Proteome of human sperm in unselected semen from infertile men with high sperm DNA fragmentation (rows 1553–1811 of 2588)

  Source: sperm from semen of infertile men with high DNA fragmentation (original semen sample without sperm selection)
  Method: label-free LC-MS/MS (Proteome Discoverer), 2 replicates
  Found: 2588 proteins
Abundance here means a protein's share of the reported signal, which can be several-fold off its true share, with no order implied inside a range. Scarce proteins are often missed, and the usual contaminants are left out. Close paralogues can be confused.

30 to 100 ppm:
  A2ML1 (Alpha-2-macroglobulin-like protein 1)
  ABHD14B (Putative protein-lysine deacylase ABHD14B)
  ACAT2 (Acetyl-CoA acetyltransferase, cytosolic)
  ACYP1 (Acylphosphatase)
  ADAM30 (Disintegrin and metalloproteinase domain-containing protein 30)
  ADAM9 (Disintegrin and metalloproteinase domain-containing protein 9)
  ADIRF (Adipogenesis regulatory factor)
  AHSA1 (Activator of 90 kDa heat shock protein ATPase homolog 1)
  ANXA8L1 (Annexin A8-like protein 1)
  ARF6 (ADP-ribosylation factor 6)
  ARG1 (Arginase-1)
  ASAH1 (Acid ceramidase)
  ASAP2 (Arf-GAP with SH3 domain, ANK repeat and PH domain-containing protein 2)
  ATG4B (Cysteine protease ATG4B)
  ATP5ME (ATP synthase F(0) complex subunit e, mitochondrial)
  ATP5MF-PTCD1 (ATP5MF-PTCD1 readthrough)
  ATP5PF (ATP synthase peripheral stalk subunit F6, mitochondrial)
  BLMH (Bleomycin hydrolase)
  BLTP3A (Bridge-like lipid transfer protein family member 3A)
  BRAP (BRCA1-associated protein)
  BSN (Protein bassoon)
  C1orf202 (Uncharacterized protein C1orf202)
  C2orf88 (Small membrane A-kinase anchor protein)
  C4orf54 (Uncharacterized protein C4orf54)
  CAMK2D (Calcium/calmodulin-dependent protein kinase type II subunit delta)
  CAPZA1 (F-actin-capping protein subunit alpha-1)
  CBLN1 (Cerebellin-1)
  CCDC116 (Coiled-coil domain-containing protein 116)
  CCDC146 (Coiled-coil domain-containing protein 146)
  CCDC200 (Coiled-coil domain-containing protein 200)
  CCDC42 (Coiled-coil domain-containing protein 42)
  CD14 (Monocyte differentiation antigen CD14)
  CIMIP3 (Ciliary microtubule inner protein 3)
  CISD2 (CDGSH iron-sulfur domain-containing protein 2)
  CKMT1A (Creatine kinase U-type, mitochondrial)
  CMPK1 (UMP-CMP kinase)
  COG1 (Conserved oligomeric Golgi complex subunit 1)
  COPB1 (Coatomer subunit beta)
  COPS8 (COP9 signalosome complex subunit 8)
  CPA4 (Carboxypeptidase A4)
  CPM (Carboxypeptidase M)
  CPNE3 (Copine-3)
  CRYBG3 (Very large A-kinase anchor protein)
  CSNK2A2IP (Casein kinase II subunit alpha'-interacting protein)
  CT83 (Kita-kyushu lung cancer antigen 1)
  CYLC1 (Cylicin-1)
  DARS2 (Aspartate--tRNA ligase, mitochondrial)
  DEFB126 (Beta-defensin 126)
  DNAH9 (Dynein axonemal heavy chain 9)
  DNAJB4 (DnaJ homolog subfamily B member 4)
  DNAJC9 (DnaJ homolog subfamily C member 9)
  DNAL1 (Dynein axonemal light chain 1)
  DYDC1 (DPY30 domain-containing protein 1)
  EEFSEC (Selenocysteine-specific elongation factor)
  EFR3A (Protein EFR3 homolog A)
  EIF3F (Eukaryotic translation initiation factor 3 subunit F)
  EIF4A1 (Eukaryotic initiation factor 4A-I)
  EIF4E (Eukaryotic translation initiation factor 4E)
  EML4 (Echinoderm microtubule-associated protein-like 4)
  ERO1A (ERO1-like protein alpha)
  ETF1 (Eukaryotic peptide chain release factor subunit 1)
  FAM114A2 (Protein FAM114A2)
  FAM221B (Protein FAM221B)
  FAT1 (Protocadherin Fat 1)
  FBXO2 (F-box only protein 2)
  FXN (Frataxin, mitochondrial)
  GET4 (Golgi to ER traffic protein 4 homolog)
  GGPS1 (Geranylgeranyl pyrophosphate synthase)
  GHITM (Growth hormone-inducible transmembrane protein)
  GIT1 (ARF GTPase-activating protein GIT1)
  GLUD1 (Glutamate dehydrogenase 1, mitochondrial)
  GMPPB (Mannose-1-phosphate guanylyltransferase catalytic subunit beta)
  GNPTG (N-acetylglucosamine-1-phosphotransferase subunit gamma)
  GPC2 (Glypican-2)
  GREB1L (GREB1-like protein)
  GRHPR (Glyoxylate reductase/hydroxypyruvate reductase)
  H1-2 (Histone H1.2)
  HGD (Homogentisate 1,2-dioxygenase)
  HNRNPA2B1 (Heterogeneous nuclear ribonucleoproteins A2/B1)
  HTATIP2 (Oxidoreductase HTATIP2)
  IFT122 (Intraflagellar transport protein 122 homolog)
  IMPDH2 (Inosine-5'-monophosphate dehydrogenase)
  INTS8 (Integrator complex subunit 8)
  IQCG (Dynein regulatory complex protein 9)
  IZUMO3 (Izumo sperm-egg fusion protein 3)
  KNTC1 (Kinetochore-associated protein 1)
  KRT19 (Keratin, type I cytoskeletal 19)
  LANCL2 (LanC-like protein 2)
  LMNTD2 (Lamin tail domain-containing protein 2)
  LPP (Lipoma-preferred partner)
  LRRC59 (Leucine-rich repeat-containing protein 59)
  METAP2 (Methionine aminopeptidase 2)
  METRN (Meteorin)
  MGA (MAX gene-associated protein)
  MINPP1 (Multiple inositol polyphosphate phosphatase 1)
  MMUT (Methylmalonyl-CoA mutase, mitochondrial)
  MPDU1 (Mannose-P-dolichol utilization defect 1 protein)
  MYCBPAP (MYCBP-associated protein)
  MYO1A (Unconventional myosin-Ia)
  MYPN (Myopalladin)
  NACA (Nascent polypeptide-associated complex subunit alpha)
  NDRG3 (Protein NDRG3)
  NDUFA10 (NADH dehydrogenase [ubiquinone] 1 alpha subcomplex subunit 10, mitochondrial)
  NDUFA11 (NADH dehydrogenase [ubiquinone] 1 alpha subcomplex subunit 11)
  NDUFA8 (NADH dehydrogenase [ubiquinone] 1 alpha subcomplex subunit 8)
  NDUFB8 (NADH dehydrogenase [ubiquinone] 1 beta subcomplex subunit 8, mitochondrial)
  NDUFS7 (NADH dehydrogenase [ubiquinone] iron-sulfur protein 7, mitochondrial)
  NME1-NME2 (Nucleoside diphosphate kinase)
  NPIPB8 (Nuclear pore complex-interacting protein family member B8)
  NUDT2 (Bis(5'-nucleosyl)-tetraphosphatase [asymmetrical])
  NUDT4 (Diphosphoinositol polyphosphate phosphohydrolase 2)
  NUP98 (Nuclear pore complex protein Nup98-Nup96)
  ORM1 (Alpha-1-acid glycoprotein 1)
  ORM2 (Alpha-1-acid glycoprotein 2)
  OVCH2 (Ovochymase-2)
  PDE8A (High affinity cAMP-specific and IBMX-insensitive 3',5'-cyclic phosphodiesterase 8A)
  PDXK (Pyridoxal kinase)
  PEX11G (Peroxisomal membrane protein 11C)
  PGM1 (Phosphoglucomutase-1)
  PIGR (Polymeric immunoglobulin receptor)
  PLCH1 (Phosphoinositide phospholipase C)
  PPFIA1 (Liprin-alpha-1)
  PPIC (Peptidyl-prolyl cis-trans isomerase C)
  PPIF (Peptidyl-prolyl cis-trans isomerase F, mitochondrial)
  PPM1B (Protein-serine/threonine phosphatase)
  PPME1 (Protein phosphatase methylesterase 1)
  PPP2R5D (Serine/threonine-protein phosphatase 2A 56 kDa regulatory subunit delta isoform)
  PPP3CA (Protein phosphatase 3 catalytic subunit alpha)
  PPP3CC (Serine/threonine-protein phosphatase 2B catalytic subunit gamma isoform)
  PRPSAP2 (Phosphoribosyl pyrophosphate synthase-associated protein 2)
  PRSS8 (Prostasin)
  PSAT1 (Phosphoserine aminotransferase)
  PSMD9 (26S proteasome non-ATPase regulatory subunit 9)
  PSMF1 (Proteasome inhibitor PI31 subunit)
  RAB10 (Ras-related protein Rab-10)
  RABGGTA (Geranylgeranyl transferase type-2 subunit alpha)
  RANBP1 (Ran-specific GTPase-activating protein)
  RANGRF (Ran guanine nucleotide release factor)
  RARRES1 (Retinoic acid receptor responder protein 1)
  RNASE4 (Ribonuclease 4)
  RPL10A (Large ribosomal subunit protein uL1)
  RPL11 (60S ribosomal protein L11)
  RPL13A (Large ribosomal subunit protein uL13)
  RPL19 (Ribosomal protein L19)
  RPL23 (Large ribosomal subunit protein uL14)
  RPL27 (Large ribosomal subunit protein eL27)
  RPL29 (60S ribosomal protein L29)
  RPL35 (Large ribosomal subunit protein uL29)
  RPL36 (Large ribosomal subunit protein eL36)
  RPL36A (60S ribosomal protein L36a)
  RPS27 (Small ribosomal subunit protein eS27)
  SDR9C7 (Short-chain dehydrogenase/reductase family 9C member 7)
  SEPTIN12 (Septin-12)
  SIGMAR1 (Sigma non-opioid intracellular receptor 1)
  SLC30A3 (Probable proton-coupled zinc antiporter SLC30A3)
  SLC3A2 (4F2 cell-surface antigen heavy chain)
  SLCO6A1 (Solute carrier organic anion transporter family member 6A1)
  SNAP29 (Synaptosomal-associated protein 29)
  SPCS2 (Signal peptidase complex subunit 2)
  SPMIP10 (Sperm-associated microtubule inner protein 10)
  SPMIP3 (Protein SPMIP3)
  SSNA1 (Microtubule nucleation factor SSNA1)
  STARD10 (START domain-containing protein 10)
  SUCLG2 (Succinate--CoA ligase)
  SVIP (Small VCP/p97-interacting protein)
  SYNCRIP (Heterogeneous nuclear ribonucleoprotein Q)
  SYNM (Desmuslin, isoform CRA_a)
  TBCEL (Tubulin-specific chaperone cofactor E-like protein)
  TBK1 (Serine/threonine-protein kinase TBK1)
  TET1 (Methylcytosine dioxygenase TET1)
  TEX55 (Testis-specific-expressed protein 55)
  TFG (Protein TFG)
  TIPRL (TIP41-like protein)
  TMPRSS12 (Transmembrane protease serine 12)
  TNPO2 (Transportin-2)
  TOMM40 (Mitochondrial import receptor subunit TOM40 homolog)
  TSFM (Elongation factor Ts, mitochondrial)
  TSPYL5 (Testis-specific Y-encoded-like protein 5)
  TTLL12 (Tubulin--tyrosine ligase-like protein 12)
  UBE2K (Ubiquitin-conjugating enzyme E2 K)
  VASN (Vasorin)
  YBX2 (Y-box-binding protein 2)

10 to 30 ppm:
  AASS (Alpha-aminoadipic semialdehyde synthase, mitochondrial)
  ACAP1 (Arf-GAP with coiled-coil, ANK repeat and PH domain-containing protein 1)
  AGPS (Alkyldihydroxyacetonephosphate synthase, peroxisomal)
  AKR7A2 (Aflatoxin B1 aldehyde reductase member 2)
  AOC1 (Diamine oxidase [copper-containing])
  ARMT1 (Damage-control phosphatase ARMT1)
  BAG2 (BAG family molecular chaperone regulator 2)
  BCKDHB (2-oxoisovalerate dehydrogenase subunit beta, mitochondrial)
  BMP15 (Bone morphogenetic protein 15)
  BOLA2 (BolA-like protein 2)
  C3 (Complement C3)
  CAPN11 (Calpain-11)
  CCDC158 (Coiled-coil domain-containing protein 158)
  COL3A1 (Collagen alpha-1(III) chain)
  COPS6 (COP9 signalosome complex subunit 6)
  DDI1 (Protein DDI1 homolog 1)
  DRC1 (Dynein regulatory complex protein 1)
  EHD1 (EH domain-containing protein 1)
  EIF2B1 (Translation initiation factor eIF2B subunit alpha)
  ERLEC1 (Endoplasmic reticulum lectin 1)
  ERLIN1 (Erlin-1)
  FKBP2 (Peptidyl-prolyl cis-trans isomerase FKBP2)
  FZD1 (Frizzled-1)
  GALK1 (Galactokinase)
  GOLGA6C (Golgin subfamily A member 6C)
  GPR89B (Golgi pH regulator B)
  GPX1 (Glutathione peroxidase 1)
  GSTO1 (Glutathione S-transferase omega-1)
  GSTT1 (Glutathione S-transferase theta-1)
  HINT2 (Adenosine 5'-monophosphoramidase HINT2)
  HNRNPU (Heterogeneous nuclear ribonucleoprotein U)
  IFT27 (Intraflagellar transport protein 27 homolog)
  IQCF5 (IQ domain-containing protein F5)
  LRPPRC (Leucine-rich PPR motif-containing protein, mitochondrial)
  LY6K (Lymphocyte antigen 6K)
  METTL7A (Putative methyltransferase-like protein 7A)
  MON2 (Protein MON2 homolog)
  NAXD (ATP-dependent (S)-NAD(P)H-hydrate dehydratase)
  NDUFA4 (Cytochrome c oxidase subunit NDUFA4)
  NDUFS3 (NADH dehydrogenase [ubiquinone] iron-sulfur protein 3, mitochondrial)
  NTPCR (Cancer-related nucleoside-triphosphatase)
  NUDT5 (ADP-sugar pyrophosphatase)
  NUP88 (Nuclear pore complex protein Nup88)
  PHKG2 (Phosphorylase kinase)
  PLPP1 (Phospholipid phosphatase 1)
  PMVK (Phosphomevalonate kinase)
  PPP4C (Serine/threonine-protein phosphatase 4 catalytic subunit)
  PPP6R1 (Serine/threonine-protein phosphatase 6 regulatory subunit 1)
  PREP (Prolyl endopeptidase)
  RELN (Reelin)
  RNASET2 (Ribonuclease T2)
  RPE (Ribulose-phosphate 3-epimerase)
  RPS10-NUDT3 (RPS10-NUDT3 readthrough)
  RPS4Y1 (Small ribosomal subunit protein eS4, Y isoform 1)
  SCPEP1 (Retinoid-inducible serine carboxypeptidase)
  SEPTIN10 (Septin-10)
  SFRP1 (Secreted frizzled-related protein 1)
  SNAP23 (Synaptosomal-associated protein 23)
  SNRPD2 (Small nuclear ribonucleoprotein Sm D2)
  SPATA31C2 (Putative spermatogenesis-associated protein 31C2)
  SPATA31J1 (Putative protein SPATA31J1)
  SRI (Sorcin)
  STRADA (STE20-related kinase adapter protein alpha)
  SUMF2 (Inactive C-alpha-formylglycine-generating enzyme 2)
  TEX30 (Testis-expressed protein 30)
  TIMM50 (Mitochondrial import inner membrane translocase subunit TIM50)
  TMED2 (Transmembrane emp24 domain-containing protein 2)
  TMEM33 (Transmembrane protein 33)
  TMSB4X (Thymosin beta-4)
  TOLLIP (Toll-interacting protein)
  TP53I11 (Tumor protein p53-inducible protein 11)
  TXNL1 (Thioredoxin-like protein 1)
  UBE2L5 (Ubiquitin-conjugating enzyme E2 L5)
  UBE3A (Ubiquitin-protein ligase E3A)
  UQCR10 (Cytochrome b-c1 complex subunit 9)
  VAPB (Vesicle-associated membrane protein-associated protein B/C)
  YBX3 (Y-box-binding protein 3)